Proteins captured by the D3 probe at 20 µM in Pseudomonas aeruginosa PAO1, versus vehicle

Live Pseudomonas aeruginosa PAO1 cells were treated with D3, a compound aimed at the quinolone synthase PqsC, or with DMSO alone. D3 carries a clickable handle, so after lysis the probe-bound proteins were tagged with biotin azide, pulled down on streptavidin beads and identified by label-free DIA mass spectrometry. PqsC works with PqsB to condense an anthranilate-derived precursor with octanoyl-CoA into 2-heptyl-4-quinolone (HHQ), a step in the pqs quorum-sensing pathway. A protein that is higher here is captured by the probe, not made in larger amounts.

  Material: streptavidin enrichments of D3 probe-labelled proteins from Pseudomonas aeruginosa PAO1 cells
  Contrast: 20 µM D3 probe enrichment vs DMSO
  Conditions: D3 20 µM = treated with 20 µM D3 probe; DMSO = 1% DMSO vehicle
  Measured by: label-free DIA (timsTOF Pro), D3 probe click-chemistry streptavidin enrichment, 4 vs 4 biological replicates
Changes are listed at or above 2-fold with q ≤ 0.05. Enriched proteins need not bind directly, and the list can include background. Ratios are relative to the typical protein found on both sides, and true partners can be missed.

Of 3304 proteins compared, 46 were enriched.

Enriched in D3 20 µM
gene	name	fold_change	replicates_agreeing
tesA	Esterase TesA	39-fold	4/4
PA4968	Esterase	22-fold	4/4
PA3695	Serine aminopeptidase S33 domain-containing protein	18-fold	4/4
pvdQ	Acyl-homoserine lactone acylase PvdQ	18-fold	4/4
pagL	Lipid A deacylase PagL	14-fold	4/4
PA5542	Beta-lactamase-related domain-containing protein	12-fold	4/4
PA3859	Carboxylesterase	7.9-fold	4/4
pqsC	2-heptyl-4(1H)-quinolone synthase subunit PqsC	7.4-fold	4/4
PA0368	AB hydrolase-1 domain-containing protein	7.1-fold	4/4
PA3238	AB hydrolase-1 domain-containing protein	6.9-fold	4/4
PA4152	Probable hydrolase	6.2-fold	4/4
clpP2	ATP-dependent Clp protease proteolytic subunit 2	6.1-fold	4/4
PA1343	Sn-glycerol-3-phosphate transporter	5.8-fold	4/4
PA5370	Probable major facilitator superfamily (MFS) transporter	5.7-fold	4/4
PA0829	Probable hydrolase	5-fold	4/4
PA3712	Tellurite resistance TerB family protein	4.9-fold	4/4
PA0305	Penicillin acylase family protein	4.8-fold	4/4
PA3734	Poly(ethylene terephthalate) hydrolase	4.7-fold	4/4
estA	Esterase EstA	4.2-fold	4/4
PA4318	RDD domain-containing protein	4.1-fold	4/4
PA3598	CN hydrolase domain-containing protein	4-fold	4/4
pcaD	Beta-ketoadipate enol-lactone hydrolase	3.9-fold	4/4
fabF2	3-oxoacyl-[acyl-carrier-protein] synthase 2	3.8-fold	4/4
PA4573	Cation transporter	3.3-fold	4/4
greA	Transcription elongation factor GreA	3.2-fold	4/4
ibpA	Heat-shock protein IbpA	3.1-fold	4/4
PA1640	PNPLA domain-containing protein	3.1-fold	4/4
PA2896	Probable sigma-70 factor, ECF subfamily	3-fold	4/4
imm2	Pyocin-S2 immunity protein	2.8-fold	4/4
cheD	Probable chemoreceptor glutamine deamidase CheD	2.7-fold	4/4
phaC2	Poly(3-hydroxyalkanoic acid) synthase 2	2.6-fold	4/4
PA3241	PNPLA domain-containing protein	2.6-fold	4/4
tig	Trigger factor	2.6-fold	4/4
groES	Co-chaperonin GroES	2.4-fold	4/4
PA1304	Probable oligopeptidase	2.3-fold	4/4
PA3301	Serine aminopeptidase S33 domain-containing protein	2.3-fold	4/4
PA1053	Glycine zipper 2TM domain-containing protein	2.3-fold	4/4
PA3352	Flagellar protein FlgN	2.2-fold	4/4
lip	Triacylglycerol lipase	2.2-fold	4/4
fliG	Flagellar motor switch protein FliG	2.1-fold	4/4
PA1465	DUF2802 domain-containing protein	2.1-fold	4/4
PA4579	DUF4105 domain-containing protein	2.1-fold	4/4
PA0042	Lipoprotein	2-fold	4/4
PA0241	Probable major facilitator superfamily (MFS) transporter	2-fold	4/4
PA0308	Serine aminopeptidase S33 domain-containing protein	2-fold	4/4

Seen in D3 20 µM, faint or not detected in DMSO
gene_name	description	replicates_detected
PA3750	SGNH hydrolase-type esterase domain-containing protein	4/4

Most of the captured proteins are hydrolases, such as the esterases TesA and PA4968, the acylase PvdQ, the lipid A deacylase PagL, and other lipases and acylases. The serine protease ClpP2 is also captured, which points to a probe that reacts with nucleophilic active sites beyond its intended target. PqsC is clearly enriched, at about 7-fold.